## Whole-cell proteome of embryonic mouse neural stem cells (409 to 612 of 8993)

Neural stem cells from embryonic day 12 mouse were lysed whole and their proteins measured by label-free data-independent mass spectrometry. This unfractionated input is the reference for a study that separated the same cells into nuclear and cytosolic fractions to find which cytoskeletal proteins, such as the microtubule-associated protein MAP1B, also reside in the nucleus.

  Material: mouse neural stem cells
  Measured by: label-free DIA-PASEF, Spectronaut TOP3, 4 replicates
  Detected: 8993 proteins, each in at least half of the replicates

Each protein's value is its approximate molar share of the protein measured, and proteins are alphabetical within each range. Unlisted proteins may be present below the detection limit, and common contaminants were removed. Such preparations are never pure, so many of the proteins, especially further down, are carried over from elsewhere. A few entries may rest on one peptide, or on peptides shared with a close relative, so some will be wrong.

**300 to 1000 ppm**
gene,protein id,name,annotated in
Acat2,Q8CAY6,"Acetyl-CoA acetyltransferase, cytosolic",cytoplasm and cytosol
Actr2,P61161,Actin-related protein 2,cytoplasm and cytoskeleton
Actr3,Q99JY9,Actin-related protein 3,cytoplasm and cytoskeleton
Adsl,P54822,Adenylosuccinate lyase,
Adss2,P46664,Adenylosuccinate synthetase isozyme 2,cytoplasm and mitochondrion
Ahsa1,Q8BK64,Activator of 90 kDa heat shock protein ATPase homolog 1,cytoplasm and cytosol
Aimp1,P31230,Aminoacyl tRNA synthase complex-interacting multifunctional protein 1,nucleus and cytoplasm
Ak2,Q9WTP6,"Adenylate kinase 2, mitochondrial",mitochondrion
Aldh18a1,Q9Z110,Delta-1-pyrroline-5-carboxylate synthase,mitochondrion
Aldh2,P47738,"Aldehyde dehydrogenase, mitochondrial",mitochondrion
Alyref,O08583,THO complex subunit 4,nucleus and cytoplasm
Ap2b1,Q9DBG3,AP-2 complex subunit beta,cell membrane and membrane
Ap2m1,P84091,AP-2 complex subunit mu,cell membrane and membrane
Aprt,P08030,Adenine phosphoribosyltransferase,cytoplasm
Arf5,P84084,ADP-ribosylation factor 5,Golgi and cytoplasm
Atic,Q9CWJ9,Bifunctional purine biosynthesis protein ATIC,cytoplasm and cytosol
Atp13a1,Q9EPE9,Endoplasmic reticulum transmembrane helix translocase,endoplasmic reticulum
Atp1a1,Q8VDN2,Sodium/potassium-transporting ATPase subunit alpha-1,cell membrane and basolateral cell membrane
Atp5mf,P56135,"ATP synthase F(0) complex subunit f, mitochondrial",mitochondrion
Atp5po,Q9DB20,"ATP synthase peripheral stalk subunit OSCP, mitochondrial",mitochondrion
Bclaf1,Q8K019,Bcl-2-associated transcription factor 1,cytoplasm and nucleus
Bsg,P18572,Basigin,cell membrane and photoreceptor inner segment
Capzb,P47757,F-actin-capping protein subunit beta,cytoplasm and cytoskeleton
Casp3,P70677,Caspase-3,cytoplasm
Cbx3,P23198,Chromobox protein homolog 3,nucleus
Ccar2,Q8VDP4,Cell cycle and apoptosis regulator protein 2,nucleus and cytoplasm
Cdc37,Q61081,Hsp90 co-chaperone Cdc37,cytoplasm
Cdc42,P60766,Cell division control protein 42 homolog,cell membrane and midbody
Cdc5l,Q6A068,Cell division cycle 5-like protein,nucleus and cytoplasm
Clic4,Q9QYB1,Chloride intracellular channel protein 4,cytoplasm and cytoskeleton
Clta,O08585,Clathrin light chain A,cytoplasmic vesicle membrane and membrane
Copz1,P61924,Coatomer subunit zeta-1,cytoplasm and Golgi
Coro1c,Q9WUM4,Coronin-1C,cell membrane and cell projection
Cotl1,Q9CQI6,Coactosin-like protein,cytoplasm and cytoskeleton
Cox7a2,P48771,"Cytochrome c oxidase subunit 7A2, mitochondrial",mitochondrion
Cpsf6,Q6NVF9,Cleavage and polyadenylation specificity factor subunit 6,nucleus and nucleoplasm
Csde1,Q91W50,Cold shock domain-containing protein E1,cytoplasm and stress granule
Csnk2a1,Q60737,Casein kinase II subunit alpha,nucleus
Ctnna1,P26231,Catenin alpha-1,cytoplasm and cytoskeleton
Cyb5b,Q9CQX2,Cytochrome b5 type B,mitochondrion
Cyp51a1,Q8K0C4,Lanosterol 14-alpha demethylase,endoplasmic reticulum and microsome membrane
Ddost,O54734,Dolichyl-diphosphooligosaccharide--protein glycosyltransferase 48 kDa subunit,endoplasmic reticulum
Ddx3x,Q62167,ATP-dependent RNA helicase DDX3X,cell membrane and nucleus
Ddx46,Q569Z5,Probable ATP-dependent RNA helicase DDX46,nucleus and cajal body
Dnmt1,P13864,DNA (cytosine-5)-methyltransferase 1,nucleus and cytoplasm
Dpp3,Q99KK7,Dipeptidyl peptidase 3,cytoplasm and cytosol
Drg1,P32233,Developmentally-regulated GTP-binding protein 1,nucleus and cytoplasm
Dync1i2,O88487,Cytoplasmic dynein 1 intermediate chain 2,cytoplasm and cytoskeleton
Edf1,Q9JMG1,Endothelial differentiation-related factor 1,cytoplasm and nucleus
Eef1a2,P62631,Elongation factor 1-alpha 2,endoplasmic reticulum
Eftud2,O08810,116 kDa U5 small nuclear ribonucleoprotein component,nucleus
Eif2a,Q8BJW6,Eukaryotic translation initiation factor 2A,
Eif2s1,Q6ZWX6,Eukaryotic translation initiation factor 2 subunit 1,cytoplasm and stress granule
Eif2s3x,Q9Z0N1,"Eukaryotic translation initiation factor 2 subunit 3, X-linked",cytoplasm and cytosol
Eif3d,O70194,Eukaryotic translation initiation factor 3 subunit D,cytoplasm
Eif3f,Q9DCH4,Eukaryotic translation initiation factor 3 subunit F,cytoplasm
Eif3h,Q91WK2,Eukaryotic translation initiation factor 3 subunit H,cytoplasm
Eif3i,Q9QZD9,Eukaryotic translation initiation factor 3 subunit I,cytoplasm
Eif3k,Q9DBZ5,Eukaryotic translation initiation factor 3 subunit K,nucleus and cytoplasm
Eif5b,Q05D44,Eukaryotic translation initiation factor 5B,cytoplasm
Elp1,Q7TT37,Elongator complex protein 1,cytoplasm and nucleus
Emd,O08579,Emerin,nucleus
Eral1,Q9CZU4,"GTPase Era, mitochondrial",mitochondrion
Erp29,P57759,Endoplasmic reticulum resident protein 29,endoplasmic reticulum and melanosome
Esd,Q9R0P3,S-formylglutathione hydrolase,cytoplasm and cytoplasmic vesicle
Etf1,Q8BWY3,Eukaryotic peptide chain release factor subunit 1,cytoplasm
Etfb,Q9DCW4,Electron transfer flavoprotein subunit beta,mitochondrion
Ewsr1,Q61545,RNA-binding protein EWS,nucleus and cytoplasm
Fam98b,Q80VD1,Protein FAM98B,nucleus and cytoplasm
Flnb,Q80X90,Filamin-B,cytoplasm and cell cortex
Galk1,Q9R0N0,Galactokinase,
Gars1,Q9CZD3,Glycine--tRNA ligase,cytoplasm and mitochondrion
Glo1,Q9CPU0,Lactoylglutathione lyase,
Glod4,Q9CPV4,Glyoxalase domain-containing protein 4,mitochondrion
Gnai3,Q9DC51,Guanine nucleotide-binding protein G(i) subunit alpha-3,cytoplasm and cell membrane
Gnb2,P62880,Guanine nucleotide-binding protein G(I)/G(S)/G(T) subunit beta-2,cytoplasm and perinuclear region
Gnb4,P29387,Guanine nucleotide-binding protein subunit beta-4,
Gng4,P50153,Guanine nucleotide-binding protein G(I)/G(S)/G(O) subunit gamma-4,cell membrane
Gng5,Q80SZ7,Guanine nucleotide-binding protein G(I)/G(S)/G(O) subunit gamma-5,cell membrane
Gspt1,Q8R050,Eukaryotic peptide chain release factor GTP-binding subunit ERF3A,
Gtf2i,Q9ESZ8,General transcription factor II-I,cytoplasm and nucleus
Hcfc1,Q61191,Host cell factor 1,nucleus and cytoplasm
Hnrnpl,Q8R081,Heterogeneous nuclear ribonucleoprotein L,nucleus and nucleoplasm
Hsd17b4,P51660,Peroxisomal multifunctional enzyme type 2,peroxisome
Hspe1,Q64433,"10 kDa heat shock protein, mitochondrial",mitochondrion
Hyou1,Q9JKR6,Hypoxia up-regulated protein 1,endoplasmic reticulum
Iars1,Q8BU30,"Isoleucine--tRNA ligase, cytoplasmic",cytoplasm and cytosol
Ide,Q9JHR7,Insulin-degrading enzyme,cytoplasm and cytosol
Idh1,O88844,Isocitrate dehydrogenase [NADP] cytoplasmic,cytoplasm and cytosol
Idi1,P58044,Isopentenyl-diphosphate Delta-isomerase 1,peroxisome
Igf2bp2,Q5SF07,Insulin-like growth factor 2 mRNA-binding protein 2,nucleus and cytoplasm
Igf2bp3,Q9CPN8,Insulin-like growth factor 2 mRNA-binding protein 3,nucleus and cytoplasm
Ilf2,Q9CXY6,Interleukin enhancer-binding factor 2,nucleus and nucleolus
Ilf3,Q9Z1X4,Interleukin enhancer-binding factor 3,nucleus and nucleolus
Impa1,O55023,Inositol monophosphatase 1,cytoplasm
Impdh2,P24547,Inosine-5'-monophosphate dehydrogenase 2,cytoplasm and nucleus
Kif5b,Q61768,Kinesin-1 heavy chain,cytoplasm and cytoskeleton
Lbr,Q3U9G9,Delta(14)-sterol reductase LBR,nucleus and cytoplasm
Lrrc40,Q9CRC8,Leucine-rich repeat-containing protein 40,
Luc7l3,Q5SUF2,Luc7-like protein 3,nucleus
Map4,P27546,Microtubule-associated protein 4,cytoplasm and cytoskeleton
Mat2a,Q3THS6,S-adenosylmethionine synthase isoform type-2,
Msh2,P43247,DNA mismatch repair protein Msh2,nucleus and chromosome
Msh6,P54276,DNA mismatch repair protein Msh6,nucleus and chromosome
Msn,P26041,Moesin,cell membrane and cytoplasm
Mtap,Q9CQ65,S-methyl-5'-thioadenosine phosphorylase,cytoplasm and nucleus
Myg1,Q9JK81,MYG1 exonuclease,nucleus and nucleoplasm
Naa50,Q6PGB6,N-alpha-acetyltransferase 50,cytoplasm and nucleus
Nap1l4,Q78ZA7,Nucleosome assembly protein 1-like 4,nucleus and cytoplasm
Nars1,Q8BP47,"Asparagine--tRNA ligase, cytoplasmic",cytoplasm
Ncapd2,Q8K2Z4,Condensin complex subunit 1,nucleus and cytoplasm
Ndufa4,Q62425,Cytochrome c oxidase subunit NDUFA4,mitochondrion
Nmral1,Q8K2T1,NmrA-like family domain-containing protein 1,cytoplasm and perinuclear region
Nono,Q99K48,Non-POU domain-containing octamer-binding protein,nucleus and nucleolus
Npepps,Q11011,Puromycin-sensitive aminopeptidase,cytoplasm and cytosol
Nsfl1c,Q9CZ44,NSFL1 cofactor p47,nucleus and Golgi
Oat,P29758,"Ornithine aminotransferase, mitochondrial",mitochondrion
Ogt,Q8CGY8,UDP-N-acetylglucosamine--peptide N-acetylglucosaminyltransferase 110 kDa subunit,cytoplasm and nucleus
Ola1,Q9CZ30,Obg-like ATPase 1,cytoplasm and nucleus
Pabpn1,Q8CCS6,Polyadenylate-binding protein 2,cytoplasm and nucleus
Pak2,Q8CIN4,Serine/threonine-protein kinase PAK 2,cytoplasm and nucleus
Parp1,P11103,Poly [ADP-ribose] polymerase 1,chromosome and nucleus
Pdap1,Q3UHX2,28 kDa heat- and acid-stable phosphoprotein,
Pdcd4,Q61823,Programmed cell death protein 4,nucleus and cytoplasm
Pfkl,P12382,"ATP-dependent 6-phosphofructokinase, liver type",cytoplasm
Pin4,Q9CWW6,Peptidyl-prolyl cis-trans isomerase NIMA-interacting 4,nucleus and nucleolus
Plec,Q9QXS1,Plectin,cytoplasm and cytoskeleton
Ppm1g,Q61074,Protein phosphatase 1G,nucleus and membrane
Ppp1ca,P62137,Serine/threonine-protein phosphatase PP1-alpha catalytic subunit,cytoplasm and nucleus
Ppp1cb,P62141,Serine/threonine-protein phosphatase PP1-beta catalytic subunit,cytoplasm and nucleus
Prkcsh,O08795,Glucosidase 2 subunit beta,endoplasmic reticulum
Psma2,P49722,Proteasome subunit alpha type-2,cytoplasm and nucleus
Psma3,O70435,Proteasome subunit alpha type-3,cytoplasm and nucleus
Psmb1,O09061,Proteasome subunit beta type-1,cytoplasm and nucleus
Psmb5,O55234,Proteasome subunit beta type-5,cytoplasm and nucleus
Psmc1,P62192,26S proteasome regulatory subunit 4,cytoplasm and nucleus
Psmc2,P46471,26S proteasome regulatory subunit 7,cytoplasm
Psmc3,O88685,26S proteasome regulatory subunit 6A,cytoplasm and nucleus
Psmc4,P54775,26S proteasome regulatory subunit 6B,cytoplasm and nucleus
Psmd1,Q3TXS7,26S proteasome non-ATPase regulatory subunit 1,
Psmd14,O35593,26S proteasome non-ATPase regulatory subunit 14,
Psmd2,Q8VDM4,26S proteasome non-ATPase regulatory subunit 2,
Psmd8,Q9CX56,26S proteasome non-ATPase regulatory subunit 8,
Ptms,Q9D0J8,Parathymosin,
Puf60,Q3UEB3,Poly(U)-binding-splicing factor PUF60,nucleus
Rab10,P61027,Ras-related protein Rab-10,cytoplasmic vesicle membrane and Golgi
Rab14,Q91V41,Ras-related protein Rab-14,recycling endosome and early endosome membrane
Rab7a,P51150,Ras-related protein Rab-7a,cytoplasmic vesicle and phagosome membrane
Rad54b,Q6PFE3,DNA repair and recombination protein RAD54B,nucleus
Raly,Q64012,RNA-binding protein Raly,nucleus
Rars1,Q9D0I9,"Arginine--tRNA ligase, cytoplasmic",cytoplasm and cytosol
Rbm8a,Q9CWZ3,RNA-binding protein 8A,nucleus and cytoplasm
Rdx,P26043,Radixin,cell membrane and cytoplasm
Rfc4,Q99J62,Replication factor C subunit 4,nucleus
Ric1,Q69ZJ7,Guanine nucleotide exchange factor subunit RIC1,cytoplasm and cytosol
Rpa1,Q8VEE4,Replication protein A 70 kDa DNA-binding subunit,nucleus and pml body
Rpa2,Q62193,Replication protein A 32 kDa subunit,nucleus and pml body
Rpl34,Q9D1R9,Large ribosomal subunit protein eL34,cytoplasm and cytosol
Rpn2,Q9DBG6,Dolichyl-diphosphooligosaccharide--protein glycosyltransferase subunit 2,endoplasmic reticulum
Rrm2,P11157,Ribonucleoside-diphosphate reductase subunit M2,cytoplasm and nucleus
Rtcb,Q99LF4,RNA-splicing ligase RtcB homolog,nucleus and cytoplasm
RTRAF,Q9CQE8,"RNA transcription, translation and transport factor protein",nucleus and cytoplasm
Rufy2,Q8R4C2,RUN and FYVE domain-containing protein 2,nucleus
Safb,D3YXK2,Scaffold attachment factor B1,nucleus
Sars1,P26638,"Serine--tRNA ligase, cytoplasmic",cytoplasm and nucleus
Scrn1,Q9CZC8,Secernin-1,cytoplasm
Sdha,Q8K2B3,"Succinate dehydrogenase [ubiquinone] flavoprotein subunit, mitochondrial",mitochondrion
Sec61b,Q9CQS8,Protein transport protein Sec61 subunit beta,endoplasmic reticulum
Septin11,Q8C1B7,Septin-11,cytoplasm and cytoskeleton
Septin2,P42208,Septin-2,cytoplasm and cytoskeleton
Sf1,Q64213,Splicing factor 1,nucleus
Sf3b1,Q99NB9,Splicing factor 3B subunit 1,nucleus
Sf3b3,Q921M3,Splicing factor 3B subunit 3,nucleus
Sfrp1,Q8C4U3,Secreted frizzled-related protein 1,secreted
Shmt1,P50431,"Serine hydroxymethyltransferase, cytosolic",cytoplasm
Smc4,Q8CG47,Structural maintenance of chromosomes protein 4,nucleus and cytoplasm
Snd1,Q78PY7,Staphylococcal nuclease domain-containing protein 1,cytoplasm and nucleus
Snrpd1,P62315,Small nuclear ribonucleoprotein Sm D1,cytoplasm and cytosol
Snrpd2,P62317,Small nuclear ribonucleoprotein Sm D2,cytoplasm and cytosol
Snrpe,P62305,Small nuclear ribonucleoprotein E,cytoplasm and cytosol
Sox3,P53784,Transcription factor SOX-3,nucleus
Srm,Q64674,Spermidine synthase,
Srrm1,Q52KI8,Serine/arginine repetitive matrix protein 1,nucleus
Srrt,Q99MR6,Serrate RNA effector molecule homolog,nucleus and nucleoplasm
Tbcb,Q9D1E6,Tubulin-folding cofactor B,cytoplasm and cytoskeleton
Tecr,Q9CY27,Very-long-chain enoyl-CoA reductase,endoplasmic reticulum
Thrap3,Q569Z6,Thyroid hormone receptor-associated protein 3,nucleus and nucleoplasm
Tmed10,Q9D1D4,Transmembrane emp24 domain-containing protein 10,endoplasmic reticulum and Golgi
Tnfaip8l1,Q8K288,Tumor necrosis factor alpha-induced protein 8-like protein 1,cytoplasm
Tnpo1,Q8BFY9,Transportin-1,cytoplasm and nucleus
Trmt112,Q9DCG9,Multifunctional methyltransferase subunit TRM112-like protein,nucleus and nucleoplasm
Ttll12,Q3UDE2,Tubulin--tyrosine ligase-like protein 12,cytoplasm and midbody
Txnl1,Q8CDN6,Thioredoxin-like protein 1,cytoplasm and nucleus
Uba2,Q9Z1F9,SUMO-activating enzyme subunit 2,cytoplasm and nucleus
Ube2k,P61087,Ubiquitin-conjugating enzyme E2 K,cytoplasm
Ubqln2,Q9QZM0,Ubiquilin-2,cytoplasm and nucleus
Uqcrfs1,Q9CR68,"Cytochrome b-c1 complex subunit Rieske, mitochondrial",mitochondrion
Vat1,Q62465,Synaptic vesicle membrane protein VAT-1 homolog,cytoplasm and mitochondrion
Vdac1,Q60932,Non-selective voltage-gated ion channel VDAC1,mitochondrion and cell membrane
Vdac2,Q60930,Non-selective voltage-gated ion channel VDAC2,mitochondrion and membrane
Vps35,Q9EQH3,Vacuolar protein sorting-associated protein 35,cytoplasm and membrane
Wdr77,Q99J09,Methylosome protein WDR77,nucleus and cytoplasm
Xpo1,Q6P5F9,Exportin-1,cytoplasm and nucleus
Zc3h15,Q3TIV5,Zinc finger CCCH domain-containing protein 15,cytoplasm and nucleus